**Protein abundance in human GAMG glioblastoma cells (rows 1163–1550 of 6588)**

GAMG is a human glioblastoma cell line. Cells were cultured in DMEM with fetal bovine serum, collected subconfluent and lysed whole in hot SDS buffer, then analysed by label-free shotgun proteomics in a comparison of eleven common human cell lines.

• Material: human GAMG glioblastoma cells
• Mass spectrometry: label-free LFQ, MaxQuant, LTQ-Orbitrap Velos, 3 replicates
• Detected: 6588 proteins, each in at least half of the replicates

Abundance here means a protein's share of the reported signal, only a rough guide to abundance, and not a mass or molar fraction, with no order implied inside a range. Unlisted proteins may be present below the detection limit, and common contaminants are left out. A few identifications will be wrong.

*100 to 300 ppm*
• AACS (Acetoacetyl-CoA synthetase)
• AASS (Alpha-aminoadipic semialdehyde synthase, mitochondrial)
• ABCF3 (ATP-binding cassette sub-family F member 3)
• ABHD14B (Putative protein-lysine deacylase ABHD14B)
• ABRACL (Costars family protein ABRACL)
• ACAA2 (3-ketoacyl-CoA thiolase, mitochondrial)
• ACO1 (Cytoplasmic aconitate hydratase)
• ACSS2 (Acetyl-coenzyme A synthetase, cytoplasmic)
• ACTL6A (Actin-like protein 6A)
• ADGRE5 (Adhesion G protein-coupled receptor E5)
• ADNP (Activity-dependent neuroprotector homeobox protein)
• ADSL (Adenylosuccinate lyase)
• AFAP1L2 (Actin filament-associated protein 1-like 2)
• ALDH2 (Aldehyde dehydrogenase, mitochondrial)
• ALDH6A1 (Methylmalonate-semialdehyde/malonate-semialdehyde dehydrogenase [acylating], mitochondrial)
• ALG2 (Alpha-1,3/1,6-mannosyltransferase ALG2)
• ANO10 (Anoctamin-10)
• ANXA4 (Annexin A4)
• AP1G1 (AP-1 complex subunit gamma-1)
• AP1S1 (AP-1 complex subunit sigma-1A)
• AP2A2 (AP-2 complex subunit alpha-2)
• AP3M1 (AP-3 complex subunit mu-1)
• APEH (Acylamino-acid-releasing enzyme)
• APOBEC3B (DNA dC->dU-editing enzyme APOBEC-3B)
• AQR (RNA helicase aquarius)
• ARFGEF2 (Brefeldin A-inhibited guanine nucleotide-exchange protein 2)
• ARHGAP17 (Rho GTPase-activating protein 17)
• ARHGAP29 (Rho GTPase-activating protein 29)
• ARHGEF2 (Rho guanine nucleotide exchange factor 2)
• ARL1 (ADP-ribosylation factor-like protein 1)
• ARPC1A (Actin-related protein 2/3 complex subunit 1A)
• ARPC3 (Actin-related protein 2/3 complex subunit 3)
• ATG3 (Ubiquitin-like-conjugating enzyme ATG3)
• ATP5ME (ATP synthase F(0) complex subunit e, mitochondrial)
• ATP5MG (ATP synthase F(0) complex subunit g, mitochondrial)
• ATP5PD (ATP synthase peripheral stalk subunit d, mitochondrial)
• ATRIP (ATR-interacting protein)
• ATRX (Transcriptional regulator ATRX)
• ATXN2L (Ataxin-2-like protein)
• B4DDJ2 (cDNA FLJ59459, highly similar to WW domain-binding protein 2)
• BASP1 (Brain acid soluble protein 1)
• BAZ1B (Tyrosine-protein kinase BAZ1B)
• BCL2L13 (Bcl-2-like protein 13)
• BCLAF1 (Bcl-2-associated transcription factor 1)
• BIN1 (Myc box-dependent-interacting protein 1)
• BOP1 (Ribosome biogenesis protein BOP1)
• CAD (Multifunctional protein CAD)
• CAPRIN1 (Caprin-1)
• CASK (Peripheral plasma membrane protein CASK)
• CCAR1 (Cell division cycle and apoptosis regulator protein 1)
• CCAR2 (Cell cycle and apoptosis regulator protein 2)
• CCS (Copper chaperone for superoxide dismutase)
• CDC23 (Cell division cycle protein 23 homolog)
• CDC42 (Cell division control protein 42 homolog)
• CDH2 (Cadherin-2)
• CEBPZ (CCAAT/enhancer-binding protein zeta)
• CERT1 (Ceramide transfer protein)
• CHMP4B (Charged multivesicular body protein 4b)
• CLIP1 (CAP-Gly domain-containing linker protein 1)
• CLPTM1L (Lipid scramblase CLPTM1L)
• CLTB (Clathrin light chain B)
• CMAS (N-acylneuraminate cytidylyltransferase)
• CNN2 (Calponin-2)
• COL5A1 (Collagen alpha-1(V) chain)
• COPS3 (COP9 signalosome complex subunit 3)
• COPS5 (COP9 signalosome complex subunit 5)
• COX6C (Cytochrome c oxidase subunit 6C)
• CPOX (Oxygen-dependent coproporphyrinogen-III oxidase, mitochondrial)
• CPSF2 (Cleavage and polyadenylation specificity factor subunit 2)
• CPT2 (Carnitine O-palmitoyltransferase 2, mitochondrial)
• CRAT (Carnitine O-acetyltransferase)
• CRKL (Crk-like protein)
• CSTF3 (Cleavage stimulation factor subunit 3)
• CTBP1 (C-terminal-binding protein 1)
• CUL1 (Cullin-1)
• CUL4A (Cullin-4A)
• CYB5R1 (NADH-cytochrome b5 reductase 1)
• CYP51A1 (Lanosterol 14-alpha demethylase)
• DAP3 (Small ribosomal subunit protein mS29)
• DAZAP1 (DAZ-associated protein 1)
• DBNL (Drebrin-like protein)
• DDRGK1 (DDRGK domain-containing protein 1)
• DDX18 (ATP-dependent RNA helicase DDX18)
• DDX41 (Probable ATP-dependent RNA helicase DDX41)
• DDX47 (Probable ATP-dependent RNA helicase DDX47)
• DDX52 (Probable ATP-dependent RNA helicase DDX52)
• DDX54 (ATP-dependent RNA helicase DDX54)
• DENR (Density-regulated protein)
• DHX30 (ATP-dependent RNA helicase DHX30)
• DHX36 (ATP-dependent DNA/RNA helicase DHX36)
• DIS3 (Exosome complex exonuclease RRP44)
• DLAT (Dihydrolipoyllysine-residue acetyltransferase component of pyruvate dehydrogenase complex, mitochondrial)
• DLG1 (Disks large homolog 1)
• DNAJA2 (DnaJ homolog subfamily A member 2)
• DNAJA3 (DnaJ homolog subfamily A member 3, mitochondrial)
• DNAJB6 (DnaJ homolog subfamily B member 6)
• DNAJC8 (DnaJ homolog subfamily C member 8)
• DNMT1 (DNA (cytosine-5)-methyltransferase 1)
• DPM1 (Dolichol-phosphate mannosyltransferase subunit 1)
• DRG2 (Developmentally-regulated GTP-binding protein 2)
• DSP (Desmoplakin)
• DYNC1LI2 (Cytoplasmic dynein 1 light intermediate chain 2)
• DYNLL2 (Dynein light chain 2, cytoplasmic)
• ECHDC1 (Ethylmalonyl-CoA decarboxylase)
• EDC4 (Enhancer of mRNA-decapping protein 4)
• EEF1E1 (Eukaryotic translation elongation factor 1 epsilon-1)
• EIF2B2 (Translation initiation factor eIF2B subunit beta)
• EIF3E (Eukaryotic translation initiation factor 3 subunit E)
• EIF3G (Eukaryotic translation initiation factor 3 subunit G)
• EIF3K (Eukaryotic translation initiation factor 3 subunit K)
• EIF4A2 (Eukaryotic initiation factor 4A-II)
• EIF4G3 (Eukaryotic translation initiation factor 4 gamma 3)
• ELP1 (Elongator complex protein 1)
• EPS15 (Epidermal growth factor receptor substrate 15)
• ERC1 (ELKS/Rab6-interacting/CAST family member 1)
• ERGIC1 (Endoplasmic reticulum-Golgi intermediate compartment protein 1)
• ETFB (Electron transfer flavoprotein subunit beta)
• EWSR1 (RNA-binding protein EWS)
• EXOSC10 (Exosome complex component 10)
• FAF2 (FAS-associated factor 2)
• FAM91A1 (Protein FAM91A1)
• FERMT2 (Fermitin family homolog 2)
• FHL1 (Four and a half LIM domains protein 1)
• FHOD1 (FH1/FH2 domain-containing protein 1)
• FKBP15 (FK506-binding protein 15)
• FLOT1 (Flotillin-1)
• FRYL (Protein furry homolog-like)
• FUBP3 (Far upstream element-binding protein 3)
• GAK (Cyclin-G-associated kinase)
• GAR1 (H/ACA ribonucleoprotein complex subunit 1)
• GATD3 (Glutamine amidotransferase-like class 1 domain-containing protein 3, mitochondrial)
• GET3 (ATPase GET3)
• GIGYF2 (GRB10-interacting GYF protein 2)
• GMPPA (Mannose-1-phosphate guanylyltransferase regulatory subunit alpha)
• GNA13 (Guanine nucleotide-binding protein subunit alpha-13)
• GNAI3 (Guanine nucleotide-binding protein G(i) subunit alpha-3)
• GPD2 (Glycerol-3-phosphate dehydrogenase, mitochondrial)
• GPS1 (COP9 signalosome complex subunit 1)
• GPX8 (Probable glutathione peroxidase 8)
• GSDME (Gasdermin-E)
• GSTM2 (Glutathione S-transferase Mu 2)
• GYS1 (Glycogen [starch] synthase, muscle)
• HAGH (Hydroxyacylglutathione hydrolase, mitochondrial)
• HDAC2 (Histone deacetylase 2)
• HGS (Hepatocyte growth factor-regulated tyrosine kinase substrate)
• HIBCH (3-hydroxyisobutyryl-CoA hydrolase, mitochondrial)
• HMGB2 (High mobility group protein B2)
• HMOX2 (Heme oxygenase 2)
• HNRNPA0 (Heterogeneous nuclear ribonucleoprotein A0)
• HNRNPLL (Heterogeneous nuclear ribonucleoprotein L-like)
• HSP90AB4P (Putative heat shock protein HSP 90-beta 4)
• HTATSF1 (17S U2 SnRNP complex component HTATSF1)
• IFIT1 (Antiviral innate immune response effector IFIT1)
• IFT25 (Intraflagellar transport protein 25 homolog)
• IGF2BP2 (Insulin-like growth factor 2 mRNA-binding protein 2)
• IKBIP (Inhibitor of nuclear factor kappa-B kinase-interacting protein)
• INF2 (Inverted formin-2)
• ITGA5 (Integrin alpha-5)
• JPT1 (Jupiter microtubule associated homolog 1)
• JUP (cDNA FLJ60424, highly similar to Junction plakoglobin)
• KHDRBS1 (KH domain-containing, RNA-binding, signal transduction-associated protein 1)
• KIF13B (Putative uncharacterized protein KIF13B)
• KIFBP (KIF-binding protein)
• KPNA2 (Importin subunit alpha-1)
• LANCL1 (Glutathione S-transferase LANCL1)
• LANCL2 (LanC-like protein 2)
• LGALS3 (Galectin-3)
• LNPEP (Leucyl-cystinyl aminopeptidase)
• LONP1 (Lon protease homolog, mitochondrial)
• LRRC47 (Leucine-rich repeat-containing protein 47)
• LRRFIP1 (Leucine-rich repeat flightless-interacting protein 1)
• LSM4 (U6 snRNA-associated Sm-like protein LSm4)
• LUZP1 (Leucine zipper protein 1)
• MAP2K1 (Dual specificity mitogen-activated protein kinase kinase 1)
• MAT2B (Methionine adenosyltransferase 2 subunit beta)
• MAVS (Mitochondrial antiviral-signaling protein)
• MCCC1 (Methylcrotonoyl-CoA carboxylase subunit alpha, mitochondrial)
• MCM5 (DNA replication licensing factor MCM5)
• ME2 (NAD-dependent malic enzyme, mitochondrial)
• MESD (LRP chaperone MESD)
• MEST (Mesoderm-specific transcript homolog protein)
• METAP1 (Methionine aminopeptidase 1)
• MIA3 (Transport and Golgi organization protein 1 homolog)
• MICAL2 ([F-actin]-monooxygenase MICAL2)
• MKI67 (Proliferation marker protein Ki-67)
• MLEC (Malectin)
• MMAB (Corrinoid adenosyltransferase MMAB)
• MMS19 (MMS19 nucleotide excision repair protein homolog)
• MPST (3-mercaptopyruvate sulfurtransferase)
• MSH6 (DNA mismatch repair protein Msh6)
• MYO5A (Unconventional myosin-Va)
• MYO9B (Unconventional myosin-IXb)
• NAA10 (N-alpha-acetyltransferase 10)
• NAGK (N-acetyl-D-glucosamine kinase)
• NAPA (Alpha-soluble NSF attachment protein)
• NAPG (Gamma-soluble NSF attachment protein)
• NCAPG (Condensin complex subunit 3)
• NCEH1 (Neutral cholesterol ester hydrolase 1)
• NCLN (BOS complex subunit NCLN)
• NDRG3 (Protein NDRG3)
• NDUFB10 (NADH dehydrogenase [ubiquinone] 1 beta subcomplex subunit 10)
• NHERF1 (Na(+)/H(+) exchange regulatory cofactor NHE-RF1)
• NIP7 (60S ribosome subunit biogenesis protein NIP7 homolog)
• NIT2 (Omega-amidase NIT2)
• NMD3 (60S ribosomal export protein NMD3)
• NMT1 (Glycylpeptide N-tetradecanoyltransferase 1)
• NNMT (Nicotinamide N-methyltransferase)
• NT5DC2 (5'-nucleotidase domain-containing protein 2)
• NUDCD1 (NudC domain-containing protein 1)
• NUDT21 (Cleavage and polyadenylation specificity factor subunit 5)
• NUDT5 (ADP-sugar pyrophosphatase)
• NUP133 (Nuclear pore complex protein Nup133)
• NUP155 (Nuclear pore complex protein Nup155)
• NUP160 (Nuclear pore complex protein Nup160)
• NUP62 (Nuclear pore glycoprotein p62)
• OAT (Ornithine aminotransferase, mitochondrial)
• OXSR1 (Serine/threonine-protein kinase OSR1)
• P3H2 (Prolyl 3-hydroxylase 2)
• PABPN1 (Polyadenylate-binding protein 2)
• PAFAH1B1 (Platelet-activating factor acetylhydrolase IB subunit beta)
• PAFAH1B2 (Platelet-activating factor acetylhydrolase IB subunit alpha2)
• PAIP1 (Polyadenylate-binding protein-interacting protein 1)
• PALLD (Palladin)
• PCK2 (Phosphoenolpyruvate carboxykinase [GTP], mitochondrial)
• PCYOX1L (Prenylcysteine oxidase 1-like)
• PCYT1A (Choline-phosphate cytidylyltransferase A)
• PCYT2 (Ethanolamine-phosphate cytidylyltransferase)
• PDCD11 (Protein RRP5 homolog)
• PDCL3 (Phosducin-like protein 3)
• PDGFRB (Platelet-derived growth factor receptor beta)
• PDS5A (Sister chromatid cohesion protein PDS5 homolog A)
• PFDN6 (Prefoldin subunit 6)
• PFKM (ATP-dependent 6-phosphofructokinase, muscle type)
• PFN2 (Profilin-2)
• PGM3 (Phosphoacetylglucosamine mutase)
• PGRMC1 (Membrane-associated progesterone receptor component 1)
• PHF3 (PHD finger protein 3)
• PHLDB2 (Pleckstrin homology-like domain family B member 2)
• PIGT (GPI-anchor transamidase component PIGT)
• PIN1 (Peptidyl-prolyl cis-trans isomerase NIMA-interacting 1)
• PITPNB (Phosphatidylinositol transfer protein beta isoform)
• PITRM1 (Presequence protease, mitochondrial)
• PLAA (Phospholipase A-2-activating protein)
• PLCG1 (1-phosphatidylinositol 4,5-bisphosphate phosphodiesterase gamma-1)
• PLK1 (Serine/threonine-protein kinase PLK1)
• PLOD3 (Multifunctional procollagen lysine hydroxylase and glycosyltransferase LH3)
• PNPO (Pyridoxine-5'-phosphate oxidase)
• POFUT2 (GDP-fucose protein O-fucosyltransferase 2)
• PPFIBP1 (Liprin-beta-1)
• PPM1F (Protein phosphatase 1F)
• PPP2R5D (Serine/threonine-protein phosphatase 2A 56 kDa regulatory subunit delta isoform)
• PPP3CA (Protein phosphatase 3 catalytic subunit alpha)
• PPP5C (Serine/threonine-protein phosphatase 5)
• PRCP (Lysosomal Pro-X carboxypeptidase)
• PRKAR2A (cAMP-dependent protein kinase type II-alpha regulatory subunit)
• PRKCI (Protein kinase C iota type)
• PRPF31 (U4/U6 small nuclear ribonucleoprotein Prp31)
• PRPF40A (Pre-mRNA-processing factor 40 homolog A)
• PSMB1 (Proteasome subunit beta type-1)
• PSMB5 (Proteasome subunit beta type-5)
• PSME3 (Proteasome activator complex subunit 3)
• PSMG2 (Proteasome assembly chaperone 2)
• PSPC1 (Paraspeckle component 1)
• PTBP3 (Polypyrimidine tract-binding protein 3)
• PTGFRN (Prostaglandin F2 receptor negative regulator)
• PTGR1 (Prostaglandin reductase 1)
• PTPN11 (Tyrosine-protein phosphatase non-receptor type 11)
• PTPN23 (Tyrosine-protein phosphatase non-receptor type 23)
• PWP1 (Periodic tryptophan protein 1 homolog)
• PXK (PX domain-containing protein kinase-like protein)
• PXN (Paxillin)
• RAB35 (Ras-related protein Rab-35)
• RAB7A (Ras-related protein Rab-7a)
• RAB8A (Ras-related protein Rab-8A)
• RABGAP1 (Rab GTPase-activating protein 1)
• RAD21 (Double-strand-break repair protein rad21 homolog)
• RAI14 (Ankycorbin)
• RANGAP1 (Ran GTPase-activating protein 1)
• RBM25 (RNA-binding protein 25)
• RCC2 (Protein RCC2)
• RCN2 (Reticulocalbin-2)
• REXO2 (Oligoribonuclease, mitochondrial)
• RFTN1 (Raftlin)
• RHEB (GTP-binding protein Rheb)
• RIC8A (Chaperone Ric-8A)
• RNF213 (E3 ubiquitin-protein ligase RNF213)
• ROCK2 (Rho-associated protein kinase 2)
• RPAP3 (RNA polymerase II-associated protein 3)
• RPL10/RPL10L (Large ribosomal subunit protein uL16)
• RPL17 (Large ribosomal subunit protein uL22)
• RPL21 (Large ribosomal subunit protein eL21)
• RPL32 (Large ribosomal subunit protein eL32)
• RPS14 (Small ribosomal subunit protein uS11)
• RPS27L/RPS27 (Ribosomal protein eS27-like)
• RPS6KA3 (Ribosomal protein S6 kinase alpha-3)
• RRAGC (Ras-related GTP-binding protein C)
• RRAS (Ras-related protein R-Ras)
• RRP12 (RRP12-like protein)
• SAE1 (SUMO-activating enzyme subunit 1)
• SAFB (Scaffold attachment factor B1)
• SAMM50 (Sorting and assembly machinery component 50 homolog)
• SCAMP3 (Secretory carrier-associated membrane protein 3)
• SCFD1 (Sec1 family domain-containing protein 1)
• SEC14L2 (SEC14-like protein 2)
• SEC61B (Protein transport protein Sec61 subunit beta)
• SEH1L (Nucleoporin SEH1)
• SEPTIN11 (Septin-11)
• SERPINB1 (Leukocyte elastase inhibitor)
• SERPINH1 (Serpin H1)
• SFN (14-3-3 protein sigma)
• SGPL1 (Sphingosine-1-phosphate lyase 1)
• SH3GL1 (Endophilin-A2)
• SH3KBP1 (SH3 domain-containing kinase-binding protein 1)
• SKIC8 (Superkiller complex protein 8)
• SLC16A3 (Monocarboxylate transporter 4)
• SLC25A11 (Mitochondrial 2-oxoglutarate/malate carrier protein)
• SMARCA1 (SWI/SNF-related matrix-associated actin-dependent regulator of chromatin subfamily A member 1)
• SMC2 (Structural maintenance of chromosomes protein 2)
• SMU1 (WD40 repeat-containing protein SMU1)
• SNRPC (U1 small nuclear ribonucleoprotein C)
• SNRPD3 (Small nuclear ribonucleoprotein Sm D3)
• SNRPF (Small nuclear ribonucleoprotein F)
• SP100 (Nuclear autoantigen Sp-100)
• SPAG9 (C-Jun-amino-terminal kinase-interacting protein 4)
• SPCS1 (Signal peptidase complex subunit 1)
• SRP14 (Signal recognition particle 14 kDa protein)
• SRPRA (Signal recognition particle receptor subunit alpha)
• SRPRB (Signal recognition particle receptor subunit beta)
• SRSF10 (Serine/arginine-rich splicing factor 10)
• SRSF5 (Serine/arginine-rich splicing factor 5)
• SRSF9 (Serine/arginine-rich splicing factor 9)
• STK26 (Serine/threonine-protein kinase 26)
• SUCLA2 (Succinate--CoA ligase [ADP-forming] subunit beta, mitochondrial)
• SUMF2 (Inactive C-alpha-formylglycine-generating enzyme 2)
• SUN1 (SUN domain-containing protein 1)
• SYNE2 (Nesprin-2)
• SYNM (Synemin)
• TAP1 (Antigen peptide transporter 1)
• TBCE (Tubulin-specific chaperone E)
• TBL1XR1 (F-box-like/WD repeat-containing protein TBL1XR1)
• TFCP2 (Alpha-globin transcription factor CP2)
• TGFBI (Transforming growth factor-beta-induced protein ig-h3)
• THOC3 (THO complex subunit 3)
• THOP1 (Thimet oligopeptidase)
• TIPRL (TIP41-like protein)
• TKFC (Triokinase/FMN cyclase)
• TM9SF3 (Transmembrane 9 superfamily member 3)
• TMED10 (Transmembrane emp24 domain-containing protein 10)
• TMED7/TICAM2 (Transmembrane emp24 domain-containing protein 7)
• TMED9 (Transmembrane emp24 domain-containing protein 9)
• TMX1 (Thioredoxin-related transmembrane protein 1)
• TMX3 (Protein disulfide-isomerase TMX3)
• TNFAIP2 (Tumor necrosis factor alpha-induced protein 2)
• TOP2A (DNA topoisomerase 2-alpha)
• TP53BP1 (TP53-binding protein 1)
• TPMT (Thiopurine S-methyltransferase)
• TPP2 (Tripeptidyl-peptidase 2)
• TRAM2 (Translocating chain-associated membrane protein 2)
• TRMT10C (tRNA methyltransferase 10 homolog C)
• TRRAP (Transformation/transcription domain-associated protein)
• TUBA1A (Tubulin alpha-1A chain)
• TUBB4A (Tubulin beta-4A chain)
• TXNDC12 (Thioredoxin domain-containing protein 12)
• U2AF1 (Splicing factor U2AF 35 kDa subunit)
• UBA2 (SUMO-activating enzyme subunit 2)
• UBE2C (Ubiquitin-conjugating enzyme E2 C)
• UBE2K (Ubiquitin-conjugating enzyme E2 K)
• UBE2M (NEDD8-conjugating enzyme Ubc12)
• UCHL3 (Ubiquitin carboxyl-terminal hydrolase isozyme L3)
• UFM1 (Ubiquitin-fold modifier 1)
• UGP2 (UTP--glucose-1-phosphate uridylyltransferase)
• UQCR10 (Cytochrome b-c1 complex subunit 9)
• USP15 (Ubiquitin carboxyl-terminal hydrolase 15)
• VAMP7 (Vesicle-associated membrane protein 7)
• VAPB (Vesicle-associated membrane protein-associated protein B/C)
• VBP1 (Prefoldin subunit 3)
• VTA1 (Vacuolar protein sorting-associated protein VTA1 homolog)
• WASHC2C (WASH complex subunit 2C)
• WASHC5 (WASH complex subunit 5)
• WDFY1 (WD repeat and FYVE domain-containing protein 1)
• WDR11 (WD repeat-containing protein 11)
• WDR3 (WD repeat-containing protein 3)
• WDR36 (WD repeat-containing protein 36)
• WDR44 (WD repeat-containing protein 44)
• WFS1 (Wolframin)
• YARS2 (Tyrosine--tRNA ligase, mitochondrial)
• YKT6 (Synaptobrevin homolog YKT6)
• ZNF326 (DBIRD complex subunit ZNF326)